**Fbxo11 (F-box only protein 11), Rattus norvegicus**

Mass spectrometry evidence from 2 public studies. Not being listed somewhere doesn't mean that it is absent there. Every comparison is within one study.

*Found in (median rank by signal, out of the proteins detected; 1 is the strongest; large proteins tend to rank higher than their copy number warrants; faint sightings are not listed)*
- INS-1E cells; no. 2900 of 10000 (1 study)

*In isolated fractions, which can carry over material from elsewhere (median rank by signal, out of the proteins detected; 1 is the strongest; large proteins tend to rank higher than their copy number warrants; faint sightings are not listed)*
- INS-1E cells, nucleus; no. 1000 of 9300 (1 study)
- INS-1E cells, membranes; no. 2000 of 9300 (1 study)

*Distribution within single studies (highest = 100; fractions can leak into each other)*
- fractions of INS-1E cells: nucleus 100, membranes 27, whole 18, cytoplasm 7

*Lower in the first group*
- 3 days of differentiation vs undifferentiated myoblasts — membrane-enriched fraction of rat L6 myoblast cell line differentiated into myotubes — 1.4× (n=3)
- 7-day myotubes vs undifferentiated myoblasts — membrane-enriched fraction of rat L6 myoblast cell line differentiated into myotubes — 1.6× (n=3)

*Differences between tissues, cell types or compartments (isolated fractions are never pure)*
- cytoplasm vs total lysate — Rattus norvegicus INS-1E cells — 3.1× lower (n=3)
- nucleus vs total lysate — Rattus norvegicus INS-1E cells — 5.3× higher (n=3)